== Schizosaccharomyces pombe SPBC83.13 (Uncharacterized mitochondrial carrier C83.13) ==

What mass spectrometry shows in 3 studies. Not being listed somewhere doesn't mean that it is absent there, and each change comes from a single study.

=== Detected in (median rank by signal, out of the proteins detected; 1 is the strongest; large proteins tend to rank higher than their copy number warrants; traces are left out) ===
• cultured cells	no. 1100 of 2400 (2 studies, 850 to 1300)

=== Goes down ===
• thiamine (3 h, slp1 repression) vs no thiamine (3 h) [fission yeast p41-nmt1:slp1 cells grown in EMM]: 1.6-fold (n=4)
• thiamine (4 h, slp1 repression) vs 0 h [fission yeast p41-nmt1:slp1 cells grown in EMM]: 2.3-fold (n=4)
• thiamine (5 h, slp1 repression) vs 0 h [fission yeast p41-nmt1:slp1 cells grown in EMM]: 3.1-fold (n=4)
• thiamine (6 h, slp1 repression) vs 0 h [fission yeast p41-nmt1:slp1 cells grown in EMM]: 3.5-fold (n=4)
• phosphate-free medium for 24 h vs before starvation [Schizosaccharomyces pombe whole-cell lysates]: 2.3-fold